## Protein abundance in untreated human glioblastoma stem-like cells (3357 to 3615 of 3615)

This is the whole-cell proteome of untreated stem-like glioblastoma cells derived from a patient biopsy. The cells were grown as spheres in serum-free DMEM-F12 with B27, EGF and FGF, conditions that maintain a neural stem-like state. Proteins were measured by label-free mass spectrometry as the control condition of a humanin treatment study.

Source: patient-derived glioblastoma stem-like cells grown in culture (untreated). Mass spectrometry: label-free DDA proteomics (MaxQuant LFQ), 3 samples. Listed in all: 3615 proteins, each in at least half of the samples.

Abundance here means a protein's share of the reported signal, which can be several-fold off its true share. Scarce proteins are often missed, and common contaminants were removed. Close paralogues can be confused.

Protein TANC1 (TANC1): 17 ppm; REST corepressor 2 (RCOR2): 17 ppm; Unconventional myosin-Va (MYO5A): 17 ppm; Eukaryotic elongation factor 2 kinase (EEF2K): 17 ppm; E3 ubiquitin-protein ligase HECTD3 (HECTD3): 17 ppm; WD repeat and FYVE domain-containing protein 1 (WDFY1): 17 ppm; Transcription intermediary factor 1-alpha (TRIM24): 17 ppm; CUE domain-containing protein 2 (CUEDC2): 17 ppm, detected in 2 of 3; NADH dehydrogenase [ubiquinone] 1 alpha subcomplex assembly factor 3 (NDUFAF3): 17 ppm; Vacuolar protein sorting-associated protein 51 homolog (VPS51): 17 ppm; Polycomb protein EED (EED): 17 ppm; Plastin-3 (PLS3): 17 ppm; Small ribosomal subunit protein uS5m (MRPS5): 17 ppm; CTP synthase 2 (CTPS2): 17 ppm; Protein OS-9 (OS9): 17 ppm; HEAT repeat-containing protein 3 (HEATR3): 17 ppm; Chromatin assembly factor 1 subunit B (CHAF1B): 17 ppm; Splicing factor YJU2 (YJU2): 17 ppm; Signal recognition particle receptor subunit alpha (SRPRA): 17 ppm, detected in 2 of 3; Hyaluronan mediated motility receptor (HMMR): 17 ppm; tRNA (guanine(6)-N(2))-methyltransferase THUMP3 (THUMPD3): 17 ppm; Sex comb on midleg-like protein 2 (SCML2): 17 ppm; Exosome complex component RRP4 (EXOSC2): 17 ppm; Transcription factor SOX-5 (SOX5): 17 ppm, detected in 2 of 3; Proteasome assembly chaperone 2 (PSMG2): 17 ppm; RNA-binding protein NOB1 (NOB1): 17 ppm; Histone acetyltransferase p300 (EP300): 17 ppm; Tyrosine-protein kinase Fyn (FYN): 17 ppm.
Serine/arginine-rich splicing factor 8 (SRSF8): 17 ppm; Protein diaphanous homolog 2 (DIAPH2): 17 ppm; Neurabin-2 (PPP1R9B): 17 ppm, detected in 2 of 3; A-kinase anchor protein 12 (AKAP12): 17 ppm; Gamma-soluble NSF attachment protein (NAPG): 17 ppm; Kinesin-like protein KIF11 (KIF11): 17 ppm; All-trans-retinol 13,14-reductase (RETSAT): 17 ppm; Intron Large complex component GCFC2 (GCFC2): 17 ppm, detected in 2 of 3; Fanconi anemia group D2 protein (FANCD2): 17 ppm; TOX high mobility group box family member 4 (TOX4): 17 ppm; Armadillo repeat-containing protein 10 (ARMC10): 17 ppm, detected in 2 of 3; Threonine synthase-like 1 (THNSL1): 16 ppm; Ribosomal RNA processing protein 36 homolog (RRP36): 16 ppm; TRAF-type zinc finger domain-containing protein 1 (TRAFD1): 16 ppm; Ubiquitin carboxyl-terminal hydrolase 16 (USP16): 16 ppm; NF-X1-type zinc finger protein NFXL1 (NFXL1): 16 ppm; DNA polymerase delta subunit 3 (POLD3): 16 ppm, detected in 2 of 3; TATA-binding protein-associated factor 172 (BTAF1): 16 ppm; Actin-binding protein WASF2 (WASF2/WASF3): 16 ppm; Battenin (CLN3): 16 ppm, detected in 2 of 3; DNA-directed RNA polymerase III subunit RPC7 (POLR3G): 16 ppm; RNA polymerase II-associated protein 1 (RPAP1): 16 ppm; RalBP1-associated Eps domain-containing protein 1 (REPS1): 16 ppm, detected in 2 of 3; Bifunctional polynucleotide phosphatase/kinase (PNKP): 16 ppm; Small ribosomal subunit protein bS21m (MRPS21): 16 ppm, detected in 2 of 3; Ribonuclease P protein subunit p40 (RPP40): 16 ppm; CCR4-NOT transcription complex subunit 10 (CNOT10): 16 ppm; Beta-2-syntrophin (SNTB2): 16 ppm.
Pre-mRNA-splicing factor 38A (PRPF38A): 16 ppm, detected in 2 of 3; Bromodomain-containing protein 7 (BRD7): 16 ppm; Actin-histidine N-methyltransferase (SETD3): 16 ppm; Serine/threonine-protein kinase WNK1 (WNK1): 16 ppm; Protein NEDD1 (NEDD1): 16 ppm; Guanine nucleotide-binding protein subunit alpha-11 (GNA11): 16 ppm, detected in 2 of 3; Syntaxin-17 (STX17): 16 ppm; Polyadenylate-binding protein-interacting protein 2 (PAIP2): 16 ppm, detected in 2 of 3; Transcription factor Sp3 (SP3): 16 ppm; Syntaxin-4 (STX4): 16 ppm; Myc-associated zinc finger protein (MAZ): 16 ppm; Reduced folate transporter (SLC19A1): 16 ppm; Docking protein 1 (DOK1): 16 ppm, detected in 2 of 3; Type 1 phosphatidylinositol 4,5-bisphosphate 4-phosphatase (PIP4P1): 16 ppm, detected in 2 of 3; ATP-binding cassette sub-family B member 10, mitochondrial (ABCB10): 15 ppm; M-phase phosphoprotein 8 (MPHOSPH8): 15 ppm, detected in 2 of 3; Golgi integral membrane protein 4 (GOLIM4): 15 ppm; Mitogen-activated protein kinase kinase kinase kinase 4 (MAP4K4): 15 ppm; Probable U3 small nucleolar RNA-associated protein 11 (UTP11): 15 ppm; Junctional adhesion molecule C (JAM3): 15 ppm; Nuclear distribution protein nudE homolog 1 (NDE1): 15 ppm; SUN domain-containing protein 1 (SUN1): 15 ppm; Histone RNA hairpin-binding protein (SLBP): 15 ppm; Kinesin-like protein KIF2C (KIF2C): 15 ppm; ORM1-like protein 1 (ORMDL1/ORMDL2/ORMDL3): 15 ppm; Peptidyl-prolyl cis-trans isomerase FKBP14 (FKBP14): 15 ppm, detected in 2 of 3; E3 ubiquitin-protein ligase RNF185 (RNF185): 15 ppm; Armadillo repeat-containing protein 6 (ARMC6): 15 ppm, detected in 2 of 3.
Serine/threonine-protein kinase tousled-like 2 (TLK2): 15 ppm; Angiomotin-like protein 2 (AMOTL2): 15 ppm; Biogenesis of lysosome-related organelles complex 1 subunit 5 (BLOC1S5): 15 ppm; E3 ubiquitin-protein ligase PPP1R11 (PPP1R11): 15 ppm; G patch domain-containing protein 1 (GPATCH1): 15 ppm, detected in 2 of 3; Tyrosine-protein phosphatase non-receptor type 23 (PTPN23): 15 ppm, detected in 2 of 3; ADP-ribosylation factor-like protein 2 (ARL2): 15 ppm, detected in 2 of 3; Sulfhydryl oxidase 2 (QSOX2): 15 ppm, detected in 2 of 3; Serine/threonine-protein phosphatase 6 regulatory subunit 2 (PPP6R2): 15 ppm, detected in 2 of 3; Cyclin-K (CCNK): 15 ppm, detected in 2 of 3; Propionyl-CoA carboxylase alpha chain, mitochondrial (PCCA): 15 ppm, detected in 2 of 3; Unhealthy ribosome biogenesis protein 2 homolog (URB2): 15 ppm; Excitatory amino acid transporter 1 (SLC1A3): 15 ppm; Transcription elongation factor A protein-like 4 (TCEAL4): 14 ppm; Gem-associated protein 8 (GEMIN8): 14 ppm; Small kinetochore-associated protein (KNSTRN): 14 ppm, detected in 2 of 3; Raftlin-2 (RFTN2): 14 ppm; FAD-dependent oxidoreductase domain-containing protein 1 (FOXRED1): 14 ppm, detected in 2 of 3; Tyrosine-protein phosphatase non-receptor type 9 (PTPN9): 14 ppm; Major centromere autoantigen B (CENPB): 14 ppm; Protein TASOR (TASOR): 14 ppm; WD repeat-containing protein 11 (WDR11): 14 ppm, detected in 2 of 3; MORC family CW-type zinc finger protein 3 (MORC3): 14 ppm, detected in 2 of 3; Poly(A) RNA polymerase, mitochondrial (MTPAP): 14 ppm; Coiled-coil domain-containing protein 43 (CCDC43): 14 ppm; DnaJ homolog subfamily C member 13 (DNAJC13): 14 ppm, detected in 2 of 3; HIRA-interacting protein 3 (HIRIP3): 14 ppm; Tuberin (TSC2): 13 ppm, detected in 2 of 3.
PHD finger protein 14 (PHF14): 13 ppm; CTD small phosphatase-like protein 2 (CTDSPL2): 13 ppm, detected in 2 of 3; Synaptic vesicle glycoprotein 2A (SV2A): 13 ppm; Myeloid leukemia factor 2 (MLF2): 13 ppm; Exportin-6 (XPO6): 13 ppm, detected in 2 of 3; Elongation factor-like GTPase 1 (EFL1): 13 ppm, detected in 2 of 3; Zinc finger CCCH domain-containing protein 13 (ZC3H13): 13 ppm; Splicing regulator SDE2 (SDE2): 13 ppm; Double-stranded RNA-binding protein Staufen homolog 2 (STAU2): 13 ppm; D-2-hydroxyglutarate dehydrogenase, mitochondrial (D2HGDH): 12 ppm, detected in 2 of 3; SHC-transforming protein 1 (SHC1): 12 ppm, detected in 2 of 3; Transcription factor E2-alpha (TCF3): 12 ppm; Nuclear factor 1 A-type (NFIA): 12 ppm, detected in 2 of 3; FAS-associated factor 1 (FAF1): 12 ppm; Integrator complex subunit 4 (INTS4): 12 ppm; High affinity cationic amino acid transporter 1 (SLC7A1): 12 ppm; MYND-type zinc finger-containing chromatin reader ZMYND8 (ZMYND8): 12 ppm; AMP deaminase 2 (AMPD2): 12 ppm; Integrator complex subunit 1 (INTS1): 12 ppm, detected in 2 of 3; Large ribosomal subunit protein uL22m (MRPL22): 12 ppm, detected in 2 of 3; Autophagy-related protein 9A (ATG9A): 12 ppm; Nuclear factor 1 (NFIB): 12 ppm, detected in 2 of 3; Golgin subfamily A member 4 (GOLGA4): 12 ppm; Glycerophosphocholine phosphodiesterase GPCPD1 (GPCPD1): 12 ppm; N-acetylgalactosaminyltransferase 7 (GALNT7): 12 ppm; BRISC complex subunit Abraxas 2 (ABRAXAS2): 12 ppm; RNA binding motif protein, X-linked-like-1 (RBMXL1): 12 ppm; Protein RUFY3 (RUFY3): 11 ppm.
Borealin (CDCA8): 11 ppm, detected in 2 of 3; Breast carcinoma-amplified sequence 1 (BCAS1): 11 ppm; Condensin-2 complex subunit D3 (NCAPD3): 11 ppm; Signal peptidase complex catalytic subunit SEC11C (SEC11C): 11 ppm, detected in 2 of 3; Protein disulfide-isomerase A5 (PDIA5): 11 ppm, detected in 2 of 3; Transcriptional repressor p66-alpha (GATAD2A): 11 ppm; La-related protein 4B (LARP4B): 11 ppm; Serine/arginine-rich splicing factor 4 (SRSF4): 11 ppm; Autophagy-related protein 16-1 (ATG16L1): 11 ppm, detected in 2 of 3; Non-structural maintenance of chromosomes element 3 homolog (NSMCE3): 11 ppm; Required for meiotic nuclear division protein 1 homolog (RMND1): 11 ppm, detected in 2 of 3; G patch domain-containing protein 11 (GPATCH11): 11 ppm; FLYWCH family member 2 (FLYWCH2): 11 ppm; Lysine-specific demethylase 2A (KDM2A): 11 ppm; Rap guanine nucleotide exchange factor 2 (RAPGEF2): 11 ppm; Autophagy-related protein 2 homolog B (ATG2B): 11 ppm; E3 ubiquitin-protein ligase ZNF598 (ZNF598): 10 ppm; Cyclin-dependent kinase 7 (CDK7): 10 ppm, detected in 2 of 3; Zinc finger protein 462 (ZNF462): 10 ppm; Rab-like protein 3 (RABL3): 10 ppm, detected in 2 of 3; Cilia- and flagella-associated protein 97 (CFAP97): 10 ppm; Pre-mRNA-splicing factor CWC22 homolog (CWC22): 10 ppm; Eukaryotic translation initiation factor 2D (EIF2D): 10 ppm; Protein PML (PML): 10 ppm; Leucine-rich repeat flightless-interacting protein 2 (LRRFIP2): 10 ppm; Trans-Golgi network integral membrane protein 2 (TGOLN2): 10 ppm; Oxysterol-binding protein-related protein 11 (OSBPL11): 9.9 ppm; Exocyst complex component 1 (EXOC1): 9.9 ppm, detected in 2 of 3.
Centrosomal protein of 295 kDa (CEP295): 9.9 ppm; RAB11-binding protein RELCH (RELCH): 9.7 ppm; Protein S100-A4 (S100A4): 9.6 ppm, detected in 2 of 3; Exocyst complex component 3 (EXOC3): 9.6 ppm, detected in 2 of 3; Carboxymethylenebutenolidase homolog (CMBL): 9.5 ppm, detected in 2 of 3; Origin recognition complex subunit 6 (ORC6): 9.4 ppm; Zinc finger protein 629 (ZNF629): 9.4 ppm; Unconventional myosin-XVIIIa (MYO18A): 9.3 ppm, detected in 2 of 3; Inner centromere protein (INCENP): 9.3 ppm, detected in 2 of 3; ATP-dependent RNA helicase DDX55 (DDX55): 9.3 ppm, detected in 2 of 3; Protein Njmu-R1 (C17orf75): 9.2 ppm; Mediator of RNA polymerase II transcription subunit 22 (MED22): 9.1 ppm; DnaJ homolog subfamily B member 6 (DNAJB6): 8.9 ppm; Translocating chain-associated membrane protein 1 (TRAM1): 8.9 ppm, detected in 2 of 3; Zinc finger CCCH domain-containing protein 7B (ZC3H7B): 8.6 ppm, detected in 2 of 3; WD repeat-containing protein 44 (WDR44): 8.5 ppm; Neuroplastin (NPTN): 8.5 ppm; Chromobox protein homolog 2 (CBX2): 8.5 ppm, detected in 2 of 3; MAP7 domain-containing protein 1 (MAP7D1): 8.5 ppm; Protein FAM133B (FAM133B): 8.4 ppm; E3 ubiquitin-protein ligase NEDD4 (NEDD4): 8.3 ppm; Uncharacterized bromodomain-containing protein 10 (BRD10): 8.3 ppm; G2 and S phase-expressed protein 1 (GTSE1): 8.2 ppm; Sororin (CDCA5): 8.2 ppm, detected in 2 of 3; Centrosomal protein of 97 kDa (CEP97): 8.2 ppm; RUN and FYVE domain-containing protein 1 (RUFY1): 8.1 ppm; 3',5'-cyclic-AMP phosphodiesterase 4B (PDE4B): 8.1 ppm; Centrosomal protein of 131 kDa (CEP131): 8 ppm, detected in 2 of 3.
Ceramide synthase 4 (CERS4): 8 ppm; Laminin subunit gamma-1 (LAMC1): 7.8 ppm; Cell division cycle protein 23 homolog (CDC23): 7.8 ppm; DnaJ homolog subfamily C member 21 (DNAJC21): 7.7 ppm; Peroxisomal membrane protein 11B (PEX11B): 7.7 ppm; Cell division cycle-associated protein 2 (CDCA2): 7.7 ppm; Sperm-associated antigen 5 (SPAG5): 7.6 ppm; AT-rich interactive domain-containing protein 1B (ARID1B): 7.5 ppm; Zinc finger CCCH-type with G patch domain-containing protein (ZGPAT): 7.5 ppm; MAP/microtubule affinity-regulating kinase 3 (MARK3): 7.4 ppm; Disks large homolog 1 (DLG1): 7.4 ppm, detected in 2 of 3; Protein bicaudal D homolog 2 (BICD2): 7.3 ppm, detected in 2 of 3; GRB2-associated-binding protein 1 (GAB1): 7.2 ppm; Palladin (PALLD): 7.2 ppm; m7GpppN-mRNA hydrolase (DCP2): 7.2 ppm, detected in 2 of 3; NF-kappa-B-activating protein (NKAP): 7.2 ppm, detected in 2 of 3; Janus kinase and microtubule-interacting protein 1 (JAKMIP1): 7.2 ppm; GPALPP motifs-containing protein 1 (GPALPP1): 7.1 ppm, detected in 2 of 3; BLOC-1-related complex subunit 5 (BORCS5): 7.1 ppm, detected in 2 of 3; Condensin-2 complex subunit G2 (NCAPG2): 6.9 ppm; TRIO and F-actin-binding protein (TRIOBP): 6.9 ppm, detected in 2 of 3; DIS3-like exonuclease 2 (DIS3L2): 6.9 ppm; Zinc finger protein 362 (ZNF362): 6.8 ppm; Transcription factor Sp1 (SP1): 6.8 ppm; Uracil-DNA glycosylase (UNG): 6.5 ppm, detected in 2 of 3; Small glutamine-rich tetratricopeptide repeat-containing protein beta (SGTB): 6.5 ppm; Sialin (SLC17A5): 6.4 ppm, detected in 2 of 3; Very-long-chain (3R)-3-hydroxyacyl-CoA dehydratase 2 (HACD2): 6.3 ppm, detected in 2 of 3.
ATPase MORC2 (MORC2): 6.1 ppm, detected in 2 of 3; Stromal interaction molecule 2 (STIM2): 6 ppm, detected in 2 of 3; Serine/threonine-protein kinase mTOR (MTOR): 5.9 ppm, detected in 2 of 3; SLAIN motif-containing protein 1 (SLAIN1): 5.9 ppm; Mitotic checkpoint serine/threonine-protein kinase BUB1 beta (BUB1B): 5.9 ppm; TIMELESS-interacting protein (TIPIN): 5.7 ppm; Centrosomal protein of 135 kDa (CEP135): 5.5 ppm, detected in 2 of 3; Huntingtin-interacting protein 1-related protein (HIP1R): 5.4 ppm; Pseudouridylate synthase RPUSD2 (RPUSD2): 5.3 ppm, detected in 2 of 3; Protein phosphatase 1 regulatory subunit 21 (PPP1R21): 5.3 ppm; eEF1A lysine and N-terminal methyltransferase (METTL13): 5.2 ppm; Uncharacterized protein C9orf40 (C9orf40): 5.2 ppm, detected in 2 of 3; Centrosomal protein of 55 kDa (CEP55): 5.2 ppm, detected in 2 of 3; C2 calcium-dependent domain-containing protein 4C (C2CD4C): 5.1 ppm; UPF0688 protein C1orf174 (C1orf174): 5 ppm, detected in 2 of 3; Chromatin modification-related protein MEAF6 (MEAF6): 4.9 ppm; Death-inducer obliterator 1 (DIDO1): 4.7 ppm, detected in 2 of 3; Cell division cycle-associated 7-like protein (CDCA7L): 4.3 ppm; Bromodomain and PHD finger-containing protein 3 (BRPF3): 4.1 ppm, detected in 2 of 3; RNA-binding protein 6 (RBM6): 3.8 ppm; Serine/threonine-protein kinase TAO1 (TAOK1): 3.8 ppm, detected in 2 of 3; Nonsense-mediated mRNA decay factor SMG8 (SMG8): 3.7 ppm, detected in 2 of 3; Coilin (COIL): 3.4 ppm, detected in 2 of 3; 5'-AMP-activated protein kinase subunit beta-2 (PRKAB2): 3.3 ppm; BRCA1-A complex subunit RAP80 (UIMC1): 3.3 ppm; Forkhead box protein J3 (FOXJ3): 3.2 ppm; Tetratricopeptide repeat protein 28 (TTC28): 3 ppm, detected in 2 of 3; Actin-related protein 8 (ACTR8): 3 ppm, detected in 2 of 3.
Zinc finger protein 800 (ZNF800): 2.9 ppm, detected in 2 of 3; Anaphase-promoting complex subunit 1 (ANAPC1): 2.8 ppm, detected in 2 of 3; KH homology domain-containing protein 4 (KHDC4): 2.4 ppm, detected in 2 of 3; Centromere protein C (CENPC): 2.3 ppm, detected in 2 of 3; Formin-like protein 2 (FMNL2): 2.2 ppm; Splicing regulator ARVCF (ARVCF): 2.1 ppm, detected in 2 of 3; KAT8 regulatory NSL complex subunit 1 (KANSL1): 1.2 ppm, detected in 2 of 3.